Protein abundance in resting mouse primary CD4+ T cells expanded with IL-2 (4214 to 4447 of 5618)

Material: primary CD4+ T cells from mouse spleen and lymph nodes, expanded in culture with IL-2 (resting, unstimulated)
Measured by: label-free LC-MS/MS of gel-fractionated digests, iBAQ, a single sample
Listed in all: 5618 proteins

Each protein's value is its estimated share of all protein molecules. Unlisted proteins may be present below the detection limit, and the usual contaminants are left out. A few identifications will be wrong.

Rin3 (Ras and Rab interactor 3): 5.6 ppm
Nufip2 (FMR1-interacting protein NUFIP2): 5.6 ppm
Klc3 (Kinesin light chain 3): 5.6 ppm
Ttc4 (Tetratricopeptide repeat protein 4): 5.5 ppm
Creg1 (Protein CREG1): 5.5 ppm
Gtf2h4 (General transcription factor IIH subunit 4): 5.5 ppm
Nkiras2 (NF-kappa-B inhibitor-interacting Ras-like protein 2): 5.5 ppm
Ankrd52 (Serine/threonine-protein phosphatase 6 regulatory ankyrin repeat subunit C): 5.5 ppm
Fntb (Protein farnesyltransferase subunit beta): 5.5 ppm
Dok1 (Docking protein 1): 5.5 ppm
Rasgrp1 (RAS guanyl-releasing protein 1): 5.5 ppm
Med25 (Mediator of RNA polymerase II transcription subunit 25): 5.5 ppm
Eci2 (Enoyl-CoA delta isomerase 2): 5.5 ppm
Sgf29 (SAGA-associated factor 29): 5.5 ppm
Vars2 (Valine--tRNA ligase, mitochondrial): 5.5 ppm
Dnajc15 (DnaJ homolog subfamily C member 15): 5.5 ppm
Polr3k (DNA-directed RNA polymerase III subunit RPC10): 5.5 ppm
Patl1 (Protein PAT1 homolog 1): 5.4 ppm
Sla (Src-like-adapter): 5.4 ppm
Morf4l2 (Mortality factor 4-like protein 2): 5.4 ppm
Fn3krp (Ketosamine-3-kinase): 5.4 ppm
Ap1s2 (AP-1 complex subunit sigma-2): 5.4 ppm
B4galt1 (Beta-1,4-galactosyltransferase 1): 5.4 ppm
Timm29 (Mitochondrial import inner membrane translocase subunit Tim29): 5.4 ppm
Acsl3 (Fatty acid CoA ligase Acsl3): 5.4 ppm
Mgat1 (Alpha-1,3-mannosyl-glycoprotein 2-beta-N-acetylglucosaminyltransferase): 5.4 ppm
Smpdl3a (Cyclic GMP-AMP phosphodiesterase SMPDL3A): 5.4 ppm
Snip1 (Smad nuclear-interacting protein 1): 5.4 ppm
Rab6b (Ras-related protein Rab-6B): 5.4 ppm
Sorl1 (Sortilin-related receptor): 5.4 ppm
Nudt9 (ADP-ribose pyrophosphatase, mitochondrial): 5.4 ppm
Cenph (Centromere protein H): 5.4 ppm
Inpp5f (Phosphatidylinositide phosphatase SAC2): 5.4 ppm
Endod1 (Endonuclease domain-containing 1 protein): 5.4 ppm
Elmo2 (Engulfment and cell motility protein 2): 5.4 ppm
Ncaph2 (Condensin-2 complex subunit H2): 5.3 ppm
Rdh13 (Retinol dehydrogenase 13): 5.3 ppm
Sel1l (Protein sel-1 homolog 1): 5.3 ppm
Prex1 (Phosphatidylinositol 3,4,5-trisphosphate-dependent Rac exchanger 1 protein): 5.3 ppm
Sfswap (Splicing factor, suppressor of white-apricot homolog): 5.3 ppm
Rmnd5a (E3 ubiquitin-protein ligase RMND5A): 5.3 ppm
Slc66a3 (Solute carrier family 66 member 3): 5.3 ppm
Card19 (Caspase recruitment domain-containing protein 19): 5.3 ppm
Tbc1d5 (TBC1 domain family member 5): 5.3 ppm
Rnasel (2-5A-dependent ribonuclease): 5.3 ppm
Chlsn (Cholesin): 5.2 ppm
Galnt12 (Polypeptide N-acetylgalactosaminyltransferase 12): 5.2 ppm
Bub1b (Mitotic checkpoint serine/threonine-protein kinase BUB1 beta): 5.2 ppm
Ifih1 (Interferon-induced helicase C domain-containing protein 1): 5.2 ppm
Tasor (Protein TASOR): 5.2 ppm
Rsbn1 (Lysine-specific demethylase 9): 5.2 ppm
Mapkapk2 (MAP kinase-activated protein kinase 2): 5.2 ppm
Trim24 (Transcription intermediary factor 1-alpha): 5.2 ppm
Phf2 (Lysine-specific demethylase PHF2): 5.2 ppm
Orc3 (Origin recognition complex subunit 3): 5.2 ppm
Lcmt1 (Leucine carboxyl methyltransferase 1): 5.2 ppm
Tsen15 (tRNA splicing endonuclease subunit 15): 5.2 ppm
Ccnb2 (G2/mitotic-specific cyclin-B2): 5.2 ppm
Bckdha (2-oxoisovalerate dehydrogenase subunit alpha, mitochondrial): 5.2 ppm
Zfp869 (Zinc finger protein 869): 5.2 ppm
Sla2 (Src-like-adapter 2): 5.1 ppm
Orc2 (Origin recognition complex subunit 2): 5.1 ppm
Fhod1 (FH1/FH2 domain-containing protein 1): 5.1 ppm
Mettl23 (Histone-arginine methyltransferase METTL23): 5.1 ppm
Haus1 (HAUS augmin-like complex subunit 1): 5.1 ppm
Ddx19b (RNA helicase): 5.1 ppm
Maip1 (m-AAA protease-interacting protein 1, mitochondrial): 5.1 ppm
Retreg3 (Reticulophagy regulator 3): 5.1 ppm
Orc6 (Origin recognition complex subunit 6): 5.1 ppm
Chd7 (Chromodomain-helicase-DNA-binding protein 7): 5.1 ppm
Cyp11a1 (Cholesterol side-chain cleavage enzyme, mitochondrial): 5.1 ppm
Kdm4c (Lysine-specific demethylase 4C): 5.1 ppm
Slc35b2 (Adenosine 3'-phospho 5'-phosphosulfate transporter 1): 5.1 ppm
Sirt7 (NAD-dependent protein deacetylase sirtuin-7): 5.1 ppm
Prr12 (Proline-rich protein 12): 5.1 ppm
Mbd1 (Methyl-CpG-binding domain protein 1): 5.1 ppm
Ano6 (Anoctamin-6): 5.1 ppm
Med6 (Mediator of RNA polymerase II transcription subunit 6): 5.1 ppm
Pias4 (E3 SUMO-protein ligase PIAS4): 5 ppm
Mapkap1 (Target of rapamycin complex 2 subunit MAPKAP1): 5 ppm
Kyat3 (Kynurenine--oxoglutarate transaminase 3): 5 ppm
Mrgbp (MRG/MORF4L-binding protein): 5 ppm
Rabl3 (Rab-like protein 3): 5 ppm
Slu7 (Pre-mRNA-splicing factor SLU7): 5 ppm
Ankrd10 (Ankyrin repeat domain-containing protein 10): 5 ppm
Haus8 (HAUS augmin-like complex subunit 8): 5 ppm
Cmah (Cytidine monophosphate-N-acetylneuraminic acid hydroxylase): 5 ppm
Kdm5a (Lysine-specific demethylase 5A): 5 ppm
Spryd4 (SPRY domain-containing protein 4): 5 ppm
Egln1 (Egl nine homolog 1): 5 ppm
Pfkfb3 (6-phosphofructo-2-kinase/fructose-2, 6-biphosphatase 3 splice variant 1): 5 ppm
Pcgf5 (Polycomb group RING finger protein 5): 5 ppm
Dmap1 (DNA methyltransferase 1-associated protein 1): 5 ppm
Shprh (E3 ubiquitin-protein ligase SHPRH): 5 ppm
Ccz1 (Vacuolar fusion protein CCZ1 homolog): 5 ppm
Mccc1 (Methylcrotonoyl-CoA carboxylase subunit alpha, mitochondrial): 4.9 ppm
Tax1bp1 (Tax1-binding protein 1 homolog): 4.9 ppm
Ago1 (Protein argonaute-1): 4.9 ppm
Cdc20 (Cell division cycle protein 20 homolog): 4.9 ppm
Rictor (Rapamycin-insensitive companion of mTOR): 4.9 ppm
Vezf1 (Vascular endothelial zinc finger 1): 4.9 ppm
Ctsl (Procathepsin L): 4.9 ppm
Trmu (Mitochondrial tRNA-specific 2-thiouridylase 1): 4.9 ppm
Clptm1 (Putative lipid scramblase CLPTM1): 4.9 ppm
Becn1 (Beclin-1): 4.9 ppm
H2-Q8 (H-2 class I histocompatibility antigen, Q8 alpha chain): 4.9 ppm
Agpat5 (1-acyl-sn-glycerol-3-phosphate acyltransferase epsilon): 4.9 ppm
Mfsd5 (Molybdate-anion transporter): 4.8 ppm
Nsmce2 (E3 SUMO-protein ligase NSE2): 4.8 ppm
Flad1 (FAD synthase): 4.8 ppm
Ndufaf1 (Complex I intermediate-associated protein 30, mitochondrial): 4.8 ppm
Airim (AFG2-interacting ribosome maturation factor): 4.8 ppm
Nme7 (Nucleoside diphosphate kinase homolog 7): 4.8 ppm
Naf1 (H/ACA ribonucleoprotein complex non-core subunit NAF1): 4.8 ppm
Atg2a (Autophagy-related protein 2 homolog A): 4.8 ppm
Znf511 (Zinc finger protein 511): 4.8 ppm
Haus4 (HAUS augmin-like complex subunit 4): 4.8 ppm
Kifc5b (Kinesin-like protein): 4.8 ppm
Dicer1 (Endoribonuclease Dicer): 4.8 ppm
Nr2c2 (Nuclear receptor subfamily 2 group C member 2): 4.8 ppm
Yars2 (Tyrosine--tRNA ligase, mitochondrial): 4.8 ppm
Flot2 (Flotillin-2): 4.8 ppm
Ublcp1 (Ubiquitin-like domain-containing CTD phosphatase 1): 4.8 ppm
Tpk1 (Thiamine pyrophosphokinase 1): 4.8 ppm
Tmem214 (Transmembrane protein 214): 4.8 ppm
Anln (Anillin): 4.8 ppm
Pecr (Peroxisomal trans-2-enoyl-CoA reductase): 4.8 ppm
Q3TTL0 (Uncharacterized protein C3orf38 homolog): 4.7 ppm
Ctdsp1 (Carboxy-terminal domain RNA polymerase II polypeptide A small phosphatase 1): 4.7 ppm
Polr1g (DNA-directed RNA polymerase I subunit RPA34): 4.7 ppm
Hdhd3 (Haloacid dehalogenase-like hydrolase domain-containing protein 3): 4.7 ppm
Entpd1 (Ectonucleoside triphosphate diphosphohydrolase 1): 4.7 ppm
Rimoc1 (RAB7A-interacting MON1-CCZ1 complex subunit 1): 4.7 ppm
Zfand6 (AN1-type zinc finger protein 6): 4.7 ppm
Med30 (Mediator of RNA polymerase II transcription subunit 30): 4.7 ppm
Actr5 (Actin-related protein 5): 4.7 ppm
Map2k7 (Dual specificity mitogen-activated protein kinase kinase 7): 4.7 ppm
Mroh1 (Maestro heat-like repeat-containing protein family member 1): 4.7 ppm
Crbn (Protein cereblon): 4.7 ppm
Parp4 (Protein mono-ADP-ribosyltransferase PARP4): 4.7 ppm
Xpnpep3 (Xaa-Pro aminopeptidase 3): 4.7 ppm
Trip4 (Activating signal cointegrator 1): 4.7 ppm
Kdm4b (Lysine-specific demethylase 4B): 4.7 ppm
Dars2 (Aspartate--tRNA ligase, mitochondrial): 4.7 ppm
Msh3 (DNA mismatch repair protein): 4.7 ppm
Parg (Poly(ADP-ribose) glycohydrolase): 4.7 ppm
Ing1 (Inhibitor of growth protein 1): 4.7 ppm
Zbtb11 (Zinc finger and BTB domain-containing protein 11): 4.7 ppm
Cenpt (Centromere protein T): 4.6 ppm
Sdf4 (45 kDa calcium-binding protein): 4.6 ppm
Ctage5 (cTAGE family member 5): 4.6 ppm
Ccdc59 (Thyroid transcription factor 1-associated protein 26): 4.6 ppm
Mtfr1l (Mitochondrial fission regulator 1-like): 4.6 ppm
Ppp3cc (Serine/threonine-protein phosphatase 2B catalytic subunit gamma isoform): 4.6 ppm
Vps52 (Vacuolar protein sorting-associated protein 52 homolog): 4.6 ppm
Nab2 (NGFI-A-binding protein 2): 4.6 ppm
Nopchap1 (NOP protein chaperone 1): 4.6 ppm
Ncdn (Neurochondrin): 4.6 ppm
Ikbkg (NF-kappa-B essential modulator): 4.6 ppm
Gid4 (Glucose-induced degradation protein 4 homolog): 4.6 ppm
Ppip5k2 (Inositol hexakisphosphate and diphosphoinositol-pentakisphosphate kinase 2): 4.6 ppm
Slc25a32 (Solute carrier family 25 member 32): 4.6 ppm
Siae (Sialate O-acetylesterase): 4.6 ppm
Gigyf1 (GRB10-interacting GYF protein 1): 4.6 ppm
Tpmt (Thiopurine S-methyltransferase): 4.5 ppm
Med21 (Mediator of RNA polymerase II transcription subunit 21): 4.5 ppm
Borcs5 (BLOC-1-related complex subunit 5): 4.5 ppm
Atf2 (Cyclic AMP-dependent transcription factor ATF-2): 4.5 ppm
Ccny (Cyclin-Y): 4.5 ppm
Pop4 (Ribonuclease P protein subunit p29): 4.5 ppm
Rad51 (DNA repair protein RAD51 homolog 1): 4.5 ppm
Cdk19 (Cyclin-dependent kinase 19): 4.5 ppm
Znf654 (Zinc finger protein 654): 4.5 ppm
Ppp6r2 (Serine/threonine-protein phosphatase 6 regulatory subunit 2): 4.5 ppm
Acot11 (Acyl-coenzyme A thioesterase 11): 4.5 ppm
Antkmt (Adenine nucleotide translocase lysine N-methyltransferase): 4.5 ppm
Bcor (BCL-6 corepressor): 4.5 ppm
Alg8 (Dolichyl pyrophosphate Glc1Man9GlcNAc2 alpha-1,3-glucosyltransferase): 4.5 ppm
Mideas (Mitotic deacetylase associated SANT domain protein): 4.5 ppm
Q922M7 (Ashwin): 4.5 ppm
Lonp2 (Lon protease homolog 2, peroxisomal): 4.5 ppm
Cenpm (Centromere protein M): 4.5 ppm
Tmem9b (Transmembrane protein 9B): 4.5 ppm
Tdp2 (Tyrosyl-DNA phosphodiesterase 2): 4.5 ppm
Irf2bpl (Probable E3 ubiquitin-protein ligase IRF2BPL): 4.5 ppm
Dffa (DNA fragmentation factor subunit alpha): 4.5 ppm
Riok3 (Serine/threonine-protein kinase RIO3): 4.5 ppm
Dcaf5 (DDB1- and CUL4-associated factor 5): 4.5 ppm
Epm2aip1 (EPM2A-interacting protein 1): 4.4 ppm
Etv6 (Transcription factor ETV6): 4.4 ppm
Rab11fip1 (Rab11 family-interacting protein 1): 4.4 ppm
Cenpl (Centromere protein L): 4.4 ppm
Rad18 (E3 ubiquitin-protein ligase RAD18): 4.4 ppm
Phf10 (PHD finger protein 10): 4.4 ppm
Zfc3h1 (Zinc finger, C3H1-type containing): 4.4 ppm
Pxk (PX domain-containing protein kinase-like protein): 4.4 ppm
Gimap5 (GTPase IMAP family member 5): 4.4 ppm
Numb (Protein numb homolog): 4.4 ppm
Foxp4 (Forkhead box protein P4): 4.4 ppm
Gnl2 (Nucleolar GTP-binding protein 2): 4.4 ppm
Lsg1 (Large subunit GTPase 1 homolog): 4.4 ppm
Gtf2h2 (General transcription factor IIH subunit 2): 4.4 ppm
Selenok (Selenoprotein K): 4.4 ppm
Tfb1m (Dimethyladenosine transferase 1, mitochondrial): 4.4 ppm
Irgm2 (Immunity-related GTPase family M protein 2): 4.4 ppm
Lpcat1 (Lysophosphatidylcholine acyltransferase 1): 4.3 ppm
Mtif2 (Translation initiation factor IF-2, mitochondrial): 4.3 ppm
Zfx (Zinc finger X-chromosomal protein): 4.3 ppm
Med16 (Mediator of RNA polymerase II transcription subunit 16): 4.3 ppm
Znf687 (Zinc finger protein 687): 4.3 ppm
Rrp8 (Ribosomal RNA-processing protein 8): 4.3 ppm
Pcmtd2 (Protein-L-isoaspartate O-methyltransferase domain-containing protein 2): 4.3 ppm
Fiz1 (Flt3-interacting zinc finger protein 1): 4.3 ppm
Slc35e1 (Solute carrier family 35 member E1): 4.3 ppm
Coq7 (NADPH-dependent 3-demethoxyubiquinone 3-hydroxylase, mitochondrial): 4.3 ppm
Kdm4a (Lysine-specific demethylase 4A): 4.3 ppm
Bloc1s1 (Biogenesis of lysosome-related organelles complex 1 subunit 1): 4.2 ppm
Dyrk1a (Dual specificity tyrosine-phosphorylation-regulated kinase 1A): 4.2 ppm
Nrm (Nurim): 4.2 ppm
Usp16 (Ubiquitin carboxyl-terminal hydrolase 16): 4.2 ppm
Orc4 (Origin recognition complex subunit 4): 4.2 ppm
Tbc1d13 (TBC1 domain family member 13): 4.2 ppm
Atg101 (Autophagy-related protein 101): 4.2 ppm
Khdc4 (KH homology domain-containing protein 4): 4.2 ppm
Spg21 (Maspardin): 4.2 ppm
Ralbp1 (RalA-binding protein 1): 4.2 ppm
Golga4 (Golgin subfamily A member 4): 4.2 ppm
Stx16 (Syntaxin-16): 4.2 ppm
Tcp11l2 (T-complex protein 11-like protein 2): 4.2 ppm
Dhcr24 (Delta(24)-sterol reductase): 4.2 ppm
Rb1 (Retinoblastoma-associated protein): 4.2 ppm
Bmi1/Pcgf2 (Polycomb complex protein BMI-1): 4.2 ppm
Casp1 (Caspase-1): 4.2 ppm
Gpaa1 (GPI-anchor transamidase component GPAA1): 4.2 ppm